## ACP7 Acid phosphatase type 7 in Homo sapiens

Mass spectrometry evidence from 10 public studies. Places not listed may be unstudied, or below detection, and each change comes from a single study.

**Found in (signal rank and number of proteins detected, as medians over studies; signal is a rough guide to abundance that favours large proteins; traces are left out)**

• stratum corneum  #300 of 3500 (1 study)
• organotypic epidermis  #1800 of 6700 (1 study)
• HMC3 cells  #4700 of 8200 (1 study)
• colon organoids  #4800 of 7400 (1 study)
• SU.86.86 cells  #5200 of 7900 (1 study)

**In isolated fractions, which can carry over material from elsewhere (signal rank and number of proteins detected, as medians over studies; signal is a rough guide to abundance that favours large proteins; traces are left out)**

• RKO cells, culture medium  #72 of 2200 (1 study)
• SW480 cells, culture medium  #1000 of 5100 (1 study)

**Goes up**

• term vs second trimester gestation [extracellular vesicles isolated from human amniotic fluid]: 4.3× (n=6)

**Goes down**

• gefitinib (48 h) vs untreated, both with control siRNA [human A431 epidermoid carcinoma cells]: 1.5× (n=3)
• TGF-β1 vs untreated [conditioned medium of human LX-2 hepatic stellate cell line]: 1.7× (n=4)